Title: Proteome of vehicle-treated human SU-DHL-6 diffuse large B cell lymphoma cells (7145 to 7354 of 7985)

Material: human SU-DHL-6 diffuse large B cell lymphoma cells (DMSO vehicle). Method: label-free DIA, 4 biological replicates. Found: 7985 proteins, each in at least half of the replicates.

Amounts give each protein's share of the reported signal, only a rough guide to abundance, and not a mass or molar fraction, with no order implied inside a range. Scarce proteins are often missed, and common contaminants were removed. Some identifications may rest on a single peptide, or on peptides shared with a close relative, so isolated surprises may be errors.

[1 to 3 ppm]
gene	accession	name
ABI3	Q9P2A4	ABI gene family member 3
ACP6	Q9NPH0	Lysophosphatidic acid phosphatase type 6
ACSM3	Q53FZ2	Acyl-coenzyme A synthetase ACSM3, mitochondrial
AJUBA	Q96IF1	LIM domain-containing protein ajuba
AMY2A/AMY1B/AMY1C/…	P04746	Pancreatic alpha-amylase
ANAPC16	Q96DE5	Anaphase-promoting complex subunit 16
ARB2A	Q8WUF8	Cotranscriptional regulator ARB2A
ARHGAP9	Q9BRR9	Rho GTPase-activating protein 9
ARV1	Q9H2C2	Protein ARV1
ASAP2	O43150	Arf-GAP with SH3 domain, ANK repeat and PH domain-containing protein 2
BEND4	Q6ZU67	BEN domain-containing protein 4
BTN2A1	Q7KYR7	Butyrophilin subfamily 2 member A1
BTN3A1	O00481	Butyrophilin subfamily 3 member A1
C18orf21	Q32NC0	UPF0711 protein C18orf21
C6orf136	Q5SQH8	Uncharacterized protein C6orf136
CAPN15	O75808	Calpain-15
CASP10	Q92851	Caspase-10
CDK17	Q00537	Cyclin-dependent kinase 17
CDON	Q4KMG0	Cell adhesion molecule-related/down-regulated by oncogenes
CPN1	P15169	Carboxypeptidase N catalytic chain
CSNK1G3	Q9Y6M4	Casein kinase I isoform gamma-3
DDX19B	Q9UMR2	ATP-dependent RNA helicase DDX19B
DNA2	P51530	DNA replication ATP-dependent helicase/nuclease DNA2
DNMT3B	Q9UBC3	DNA (cytosine-5)-methyltransferase 3B
DPF1	Q92782	Zinc finger protein neuro-d4
DYNC2I2	Q96EX3	Cytoplasmic dynein 2 intermediate chain 2
ELAC1	Q9H777	Zinc phosphodiesterase ELAC protein 1
FAAP100	Q0VG06	Fanconi anemia core complex-associated protein 100
FAM234A	Q9H0X4	Protein FAM234A
FPGT	O14772	Fucose-1-phosphate guanylyltransferase
GDPD1	Q8N9F7	Lysophospholipase D GDPD1
GGCX	P38435	Vitamin K-dependent gamma-carboxylase
GPANK1	O95872	G patch domain and ankyrin repeat-containing protein 1
GPN3	Q9UHW5	GPN-loop GTPase 3
IFT52	Q9Y366	Intraflagellar transport protein 52 homolog
IMMP1L	Q96LU5	Mitochondrial inner membrane protease subunit 1
ISM1	B1AKI9	Isthmin-1
KCTD18	Q6PI47	BTB/POZ domain-containing protein KCTD18
KIAA0930	Q6ICG6	Uncharacterized protein KIAA0930
KIFAP3	Q92845	Kinesin-associated protein 3
KLHL25	Q9H0H3	Kelch-like protein 25
MAN2B2	Q9Y2E5	Epididymis-specific alpha-mannosidase
MAPK12	P53778	Mitogen-activated protein kinase 12
MARCHF6	O60337	E3 ubiquitin-protein ligase MARCHF6
MARCHF8	Q5T0T0	E3 ubiquitin-protein ligase MARCHF8
MBNL3	Q9NUK0	Muscleblind-like protein 3
MIEF2	Q96C03	Mitochondrial dynamics protein MID49
MINDY1	Q8N5J2	Ubiquitin carboxyl-terminal hydrolase MINDY-1
MSANTD2	Q6P1R3	Myb/SANT-like DNA-binding domain-containing protein 2
MYNN	Q9NPC7	Myoneurin
NEU3	Q9UQ49	Sialidase-3
NSUN3	Q9H649	tRNA (cytosine(34)-C(5))-methyltransferase, mitochondrial
PALS1	Q8N3R9	Protein PALS1
PCGF1	Q9BSM1	Polycomb group RING finger protein 1
PCMTD2	Q9NV79	Protein-L-isoaspartate O-methyltransferase domain-containing protein 2
PELI2	Q9HAT8	E3 ubiquitin-protein ligase pellino homolog 2
PEX10	O60683	Peroxisome biogenesis factor 10
PHLDB3	Q6NSJ2	Pleckstrin homology-like domain family B member 3
PIGB	Q92521	GPI alpha-1,2-mannosyltransferase 3
PLEK	P08567	Pleckstrin
POMGNT2	Q8NAT1	Protein O-linked-mannose beta-1,4-N-acetylglucosaminyltransferase 2
PRKD1	Q15139	Serine/threonine-protein kinase D1
PRKD3	O94806	Serine/threonine-protein kinase D3
RAD54B	Q9Y620	DNA repair and recombination protein RAD54B
RBL2	Q08999	Retinoblastoma-like protein 2
RBSN	Q9H1K0	Rabenosyn-5
RELB	Q01201	Transcription factor RelB
RHBDD2	Q6NTF9	Rhomboid domain-containing protein 2
RNF187	Q5TA31	E3 ubiquitin-protein ligase RNF187
RUFY3	Q7L099	Protein RUFY3
S100A1	P23297	Protein S100-A1
S100A8	P05109	Protein S100-A8
SCML4	Q8N228	Sex comb on midleg-like protein 4
SKI	P12755	Ski oncogene
SLC1A3	P43003	Excitatory amino acid transporter 1
SLC35F5	Q8WV83	Solute carrier family 35 member F5
SLC8A1	P32418	Sodium/calcium exchanger 1
SLF2	Q8IX21	SMC5-SMC6 complex localization factor protein 2
SOWAHD	A6NJG2	Ankyrin repeat domain-containing protein SOWAHD
SPIN4	Q56A73	Spindlin-4
SPRED2	Q7Z698	Sprouty-related, EVH1 domain-containing protein 2
ST13P4	Q8IZP2	Putative protein FAM10A4
STARD5	Q9NSY2	StAR-related lipid transfer protein 5
SZT2	Q5T011	KICSTOR complex protein SZT2
TBC1D2	Q9BYX2	TBC1 domain family member 2A
TCERG1L	Q5VWI1	Transcription elongation regulator 1-like protein
TCF19	Q9Y242	Transcription factor 19
TEAD4	Q15561	Transcriptional enhancer factor TEF-3
TECPR1	Q7Z6L1	Tectonin beta-propeller repeat-containing protein 1
TEDC2	Q7L2K0	Tubulin epsilon and delta complex protein 2
TFDP3	Q5H9I0	Transcription factor Dp family member 3
TMEM243	Q9BU79	Transmembrane protein 243
TNFRSF10D	Q9UBN6	Tumor necrosis factor receptor superfamily member 10D
TNFRSF1A	P19438	Tumor necrosis factor receptor superfamily member 1A
TPGS1	Q6ZTW0	Tubulin polyglutamylase complex subunit 1
TTC21B	Q7Z4L5	Tetratricopeptide repeat protein 21B
TTLL5	Q6EMB2	Tubulin polyglutamylase TTLL5
TUG1	A0A6I8PU40	Taurine up-regulated 1 protein
UBR3	Q6ZT12	E3 ubiquitin-protein ligase UBR3
UBXN8	O00124	UBX domain-containing protein 8
VGLL4	Q14135	Transcription cofactor vestigial-like protein 4
WRN	Q14191	Bifunctional 3'-5' exonuclease/ATP-dependent helicase WRN
YBX2	Q9Y2T7	Y-box-binding protein 2
YIPF1	Q9Y548	Protein YIPF1
ZBED5	Q49AG3	Zinc finger BED domain-containing protein 5
ZBTB12	Q9Y330	Zinc finger and BTB domain-containing protein 12
ZDHHC6	Q9H6R6	Palmitoyltransferase ZDHHC6
ZNF276	Q8N554	Zinc finger protein 276
ZNF286A	Q9HBT8	Zinc finger protein 286A
ZNF385B	Q569K4	Zinc finger protein 385B
ZNF525	Q8N782	Zinc finger protein 525
ZNF773	Q6PK81	Zinc finger protein 773

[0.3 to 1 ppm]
gene	accession	protein_name
ACAD11	Q709F0	Acyl-CoA dehydrogenase family member 11
ANGEL2	Q5VTE6	Protein angel homolog 2
ANKRD13D	Q6ZTN6	Ankyrin repeat domain-containing protein 13D
APBB2	Q92870	Amyloid beta precursor protein binding family B member 2
APPBP2	Q92624	Amyloid protein-binding protein 2
ARHGAP12	Q8IWW6	Rho GTPase-activating protein 12
ARID5B	Q14865	AT-rich interactive domain-containing protein 5B
ASXL2	Q76L83	Putative Polycomb group protein ASXL2
ATRIP	Q8WXE1	ATR-interacting protein
C1orf50	Q9BV19	Uncharacterized protein C1orf50
CADM4	Q8NFZ8	Cell adhesion molecule 4
CCDC106	Q9BWC9	Coiled-coil domain-containing protein 106
CD37	P11049	Leukocyte antigen CD37
CDC25B	P30305	M-phase inducer phosphatase 2
CEP120	Q8N960	Centrosomal protein of 120 kDa
CERK	Q8TCT0	Ceramide kinase
CHST12	Q9NRB3	Carbohydrate sulfotransferase 12
CNTROB	Q8N137	Centrobin
COPZ2	Q9P299	Coatomer subunit zeta-2
COQ4	Q9Y3A0	Ubiquinone biosynthesis protein COQ4 homolog, mitochondrial
CPAP	Q9HC77	Centrosomal P4.1-associated protein
CSNK1G2	P78368	Casein kinase I isoform gamma-2
CUL9	Q8IWT3	Cullin-9
DYNC2LI1	Q8TCX1	Cytoplasmic dynein 2 light intermediate chain 1
E2F2	Q14209	Transcription factor E2F2
E2F6	O75461	Transcription factor E2F6
EIF4EBP1	Q13541	Eukaryotic translation initiation factor 4E-binding protein 1
F2RL3	Q96RI0	Proteinase-activated receptor 4
FBXL15	Q9H469	F-box/LRR-repeat protein 15
FBXL19	Q6PCT2	F-box/LRR-repeat protein 19
FGD2	Q7Z6J4	FYVE, RhoGEF and PH domain-containing protein 2
FKRP	Q9H9S5	Ribitol 5-phosphate transferase FKRP
GBP2	P32456	Guanylate-binding protein 2
GBP5	Q96PP8	Guanylate-binding protein 5
GLI3	P10071	Transcriptional activator GLI3
GNB5	O14775	Guanine nucleotide-binding protein subunit beta-5
GUCY1B1	Q02153	Guanylate cyclase soluble subunit beta-1
H2BC15	Q99877	Histone H2B type 1-N
HEG1	Q9ULI3	Protein HEG homolog 1
IFT140	Q96RY7	Intraflagellar transport protein 140 homolog
INSIG2	Q9Y5U4	Insulin-induced gene 2 protein
KAT6B	Q8WYB5	Histone acetyltransferase KAT6B
LAMC1	P11047	Laminin subunit gamma-1
LIN37	Q96GY3	Protein lin-37 homolog
LRFN3	Q9BTN0	Leucine-rich repeat and fibronectin type-III domain-containing protein 3
MED13L	Q71F56	Mediator of RNA polymerase II transcription subunit 13-like
MED26	O95402	Mediator of RNA polymerase II transcription subunit 26
MEX3A	A1L020	RNA-binding protein MEX3A
MYO10	Q9HD67	Unconventional myosin-X
NAA80	Q93015	N-alpha-acetyltransferase 80
NAGLU	P54802	Alpha-N-acetylglucosaminidase
NEIL3	Q8TAT5	Endonuclease 8-like 3
NR1H2	P55055	Oxysterols receptor LXR-beta
NUBPL	Q8TB37	Iron-sulfur cluster transfer protein NUBPL
NUDT7	P0C024	Peroxisomal coenzyme A diphosphatase NUDT7
NUMBL	Q9Y6R0	Numb-like protein
PABIR2	Q7Z309	PABIR family member 2
PCGF5	Q86SE9	Polycomb group RING finger protein 5
PHF1	O43189	PHD finger protein 1
PNKD	Q8N490	Probable thioesterase PNKD
POMGNT1	Q8WZA1	Protein O-linked-mannose beta-1,2-N-acetylglucosaminyltransferase 1
PRR7	Q8TB68	Proline-rich protein 7
PTS	Q03393	6-pyruvoyl tetrahydrobiopterin synthase
RAD51D	O75771	DNA repair protein RAD51 homolog 4
RIMBP3	Q9UFD9	RIMS-binding protein 3A
RPGR	Q92834	X-linked retinitis pigmentosa GTPase regulator
RTP4	Q96DX8	Receptor-transporting protein 4
SAMD4B	Q5PRF9	Protein Smaug homolog 2
SERPINB9	P50453	Serpin B9
SLC20A2	Q08357	Sodium-dependent phosphate transporter 2
SLC2A4	P14672	Solute carrier family 2, facilitated glucose transporter member 4
SLC35E2B	P0CK96	Solute carrier family 35 member E2B
SLFN13	Q68D06	Schlafen family member 13
SNRNP25	Q9BV90	U11/U12 small nuclear ribonucleoprotein 25 kDa protein
SNTG1	Q9NSN8	Gamma-1-syntrophin
SNX32	Q86XE0	Sorting nexin-32
SRF	P11831	Serum response factor
STING1	Q86WV6	Stimulator of interferon genes protein
TCP11L1	Q9NUJ3	T-complex protein 11-like protein 1
TGIF2	Q9GZN2	Homeobox protein TGIF2
TMEM138	Q9NPI0	Transmembrane protein 138
TNRC18	O15417	Trinucleotide repeat-containing gene 18 protein
TSTD2	Q5T7W7	Thiosulfate sulfurtransferase/rhodanese-like domain-containing protein 2
TTC17	Q96AE7	Tetratricopeptide repeat protein 17
TYW5	A2RUC4	tRNA wybutosine-synthesizing protein 5
USP30	Q70CQ3	Ubiquitin carboxyl-terminal hydrolase 30
USP40	Q9NVE5	Ubiquitin carboxyl-terminal hydrolase 40
ZBTB18	Q99592	Zinc finger and BTB domain-containing protein 18
ZFYVE9	O95405	Zinc finger FYVE domain-containing protein 9
ZNF219	Q9P2Y4	Zinc finger protein 219
ZNF274	Q96GC6	Neurotrophin receptor-interacting factor homolog
ZNF28	P17035	Zinc finger protein 28
ZNF417/ZNF587	Q8TAU3	Zinc finger protein 417
ZNF419	Q96HQ0	Zinc finger protein 419
ZNF776	Q68DI1	Zinc finger protein 776
ZNF808	Q8N4W9	Zinc finger protein 808
ZNRF1	Q8ND25	E3 ubiquitin-protein ligase ZNRF1
ZSCAN18	Q8TBC5	Zinc finger and SCAN domain-containing protein 18